== PDZD2 (PDZ domain-containing protein 2) in Homo sapiens [O15018] ==

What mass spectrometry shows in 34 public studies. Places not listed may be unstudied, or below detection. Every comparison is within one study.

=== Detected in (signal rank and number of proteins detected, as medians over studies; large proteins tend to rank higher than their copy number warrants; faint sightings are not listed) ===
* COR-L24 cells	rank 480 of 8500 (1 study)
* glioblastoma tumor	rank 630 of 3100 (1 study)
* iPSC-derived retinal pigment epithelium	rank 1100 of 7600 (1 study)
* HepaRG cells	rank 700 of 1800 (1 study)
* KYSE-270 cells	rank 1700 of 8300 (1 study)
* MO3.13 cells	rank 1300 of 2000 (1 study)
* heart left ventricle	rank 2600 of 5300 (2 studies, 1000 to 4100)
* SCC61 cells	rank 2000 of 3300 (1 study)
* prefrontal cortex	rank 3300 of 8500 (1 study)
* SQ20B cells	rank 2100 of 3200 (1 study)
* skeletal muscle	rank 2700 of 5100 (1 study)
* trophectoderm-like cells	rank 3800 of 8600 (1 study)
* melanoma	rank 3700 of 7300 (1 study)
* D283 Med cells	rank 4200 of 9600 (1 study)
* right atrium	rank 3300 of 5300 (1 study)
* left atrium	rank 3300 of 5300 (1 study)
* left ventricle	rank 3500 of 5000 (1 study)
* KCNR cells	rank 5000 of 8700 (1 study)
* NB1 cells	rank 4400 of 6700 (1 study)
* HEK293 cells	rank 5800 of 11000 (1 study)
* SK-MEL-28 cells	rank 5900 of 11000 (1 study)
* HCT116 cells	rank 7100 of 11000 (1 study)
* 1321N1 cells	rank 7200 of 11000 (1 study)

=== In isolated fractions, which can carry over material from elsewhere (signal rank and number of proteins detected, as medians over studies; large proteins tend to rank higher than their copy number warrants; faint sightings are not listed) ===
* H69AR cells, membranes	rank 190 of 830 (1 study)
* angular gyrus, sarkosyl-insoluble fraction	rank 880 of 7500 (1 study)

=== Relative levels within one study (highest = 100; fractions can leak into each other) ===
* SK-BR-3 cells 100, HCC1937 cells 64, HCC70 cells 59, HCC1569 cells 46, down to BT-549 cells 34
* HCC1419 cells 100, T47D cells 64, SUM149PT cells 60, HCC1143 cells 39, down to MCF7 cells 22
* SUM185PE cells 100, MDA-MB-453 cells 87, HCC1599 cells 78, MDA-MB-468 cells 69, down to MDA-MB-231 cells 44

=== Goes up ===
* day 4 vs day 0 of neuronal differentiation [H9 human embryonic stem cells differentiating into induced neurons by NGN2 induction]: 1.3x (n=2)
* day 6 vs day 0 of neuronal differentiation [H9 human embryonic stem cells differentiating into induced neurons by NGN2 induction]: 2.4x (n=2)
* day 8 vs day 0 of neuronal differentiation [H9 human embryonic stem cells differentiating into induced neurons by NGN2 induction]: 3.1x (n=2)
* day 10 vs day 0 of neuronal differentiation [H9 human embryonic stem cells differentiating into induced neurons by NGN2 induction]: 3.9x (n=2)
* day 12 vs day 0 of neuronal differentiation [H9 human embryonic stem cells differentiating into induced neurons by NGN2 induction]: 4.1x (n=2)
* MALAT1 knockdown vs negative control [human LM3 hepatocellular carcinoma cells]: quantified only in MALAT1 knockdown (n=3)
* rosiglitazone vs DMSO (4 days) [in vitro differentiated human SGBS adipocytes]: 4.2x (n=4)
* 10 µM TBBPS vs DMSO (4 days) [in vitro differentiated human SGBS adipocytes]: 3.3x (n=4)
* 10 µM TCBPS vs DMSO (4 days) [in vitro differentiated human SGBS adipocytes]: 2.8x (n=4)
* rosiglitazone vs DMSO (8 days) [in vitro differentiated human SGBS adipocytes]: 5x (n=3); this study has 2 more such comparisons

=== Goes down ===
* riboflavin-deficient vs 1 µM riboflavin medium, 144 h [human A375 melanoma cells]: quantified only in riboflavin 144 h (n=5)
* large cell neuroendocrine carcinoma vs adenocarcinoma [early-stage non-small cell lung cancer tumours]: 1.4x (n=10)
* 48 h after enzymatic dissociation vs undissociated monolayer [human induced pluripotent stem cell-derived retinal pigment epithelium monolayers]: 1.7x (n=3)
* 10 µM TBBPA vs DMSO (8 days) [in vitro differentiated human SGBS adipocytes]: quantified only in DMSO 8 days (n=4)
* 2% DMSO vs N2B27 medium without DMSO [human naive pluripotent stem cells differentiated in 2D culture toward trophectoderm]: 1.9x

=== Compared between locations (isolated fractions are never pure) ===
* primary adipocytes vs stromal vascular fraction [Homo sapiens]: quantified only in Primary adipocytes (n=7)

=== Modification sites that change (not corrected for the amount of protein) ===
* S1270 phosphorylation (O15018): 10% serum (10 min) vs untreated [human HaCaT cells]: 2x lower (n=4)
* S1270 phosphorylation (O15018): 2 µM rosiglitazone vs solvent control [differentiated human SGBS adipocytes at day 12]: quantified only in rosiglitazone (n=4)
* S1270 phosphorylation (O15018): 4 days vs 0 min of differentiation [human pluripotent stem cells differentiating into cerebral organoids]: 1.7x lower (n=4)
* S1270 phosphorylation (O15018): 8 days vs 0 min of differentiation [human pluripotent stem cells differentiating into cerebral organoids]: 1.5x lower (n=4)
* S1455 phosphorylation (O15018): 10% serum (10 min) vs untreated [human BT-474 cells]: 840x higher (n=4)
* S1499 phosphorylation (O15018): 10% serum (10 min) vs untreated [human BT-474 cells]: 14x lower (n=4)
* S1919 phosphorylation (O15018): Prostetin (250 nM, 1 h) vs DMSO, both stimulated with bFGF [human D425 medulloblastoma cells]: 1.6x higher (n=3)
* S1953 phosphorylation (O15018): 10% serum (10 min) vs untreated [human BT-474 cells]: 7.8x higher (n=4)
* S2037 phosphorylation (O15018): 10% serum (10 min) vs untreated [human HaCaT cells]: 2.8x lower (n=4)
* S2224 phosphorylation (O15018): 10% serum (10 min) vs untreated [human HaCaT cells]: 2.5x higher (n=4)
* S2398 phosphorylation (O15018): 10% serum (10 min) vs untreated [human BT-474 cells]: 30x lower (n=4)
* S2419 phosphorylation (O15018): 10% serum (10 min) vs untreated [human BT-474 cells]: 1.9x lower (n=4)
* S2521 phosphorylation (O15018): 10% serum (10 min) vs untreated [human HaCaT cells]: 4x lower (n=4)
* S543 phosphorylation (O15018): 10% serum (10 min) vs untreated [human HaCaT cells]: 4.3x higher (n=4)
* S568 phosphorylation (O15018): 10% serum (10 min) vs untreated [human BT-474 cells]: 2.6x lower (n=4)
* S568 phosphorylation (O15018): 10% serum (10 min) vs untreated [human HaCaT cells]: 3.3x higher (n=4)
* S692 phosphorylation (O15018): 10% serum (10 min) vs untreated [human HaCaT cells]: 3.4x lower (n=4)
* S850 phosphorylation (O15018): LB-100 (4 µM, 12 h) vs untreated [human SW-480 colorectal adenocarcinoma cells]: 1.8x lower (n=4)
* S944 phosphorylation (O15018): 10% serum (10 min) vs untreated [human HaCaT cells]: 3.5x higher (n=4)
* S948 phosphorylation (O15018): 10% serum (10 min) vs untreated [human BT-474 cells]: 2.3x lower (n=4)
* S948 phosphorylation (O15018): 10% serum (10 min) vs untreated [human HaCaT cells]: 9.7x lower (n=4)
* T1099 phosphorylation (O15018): CRP-XL (10 µg/ml, 5 min) vs resting [washed blood platelets from healthy adult volunteers]: 1.3x lower (n=5)
* T1099 phosphorylation (O15018): 10% serum (10 min) vs untreated [human HaCaT cells]: 43x lower (n=4)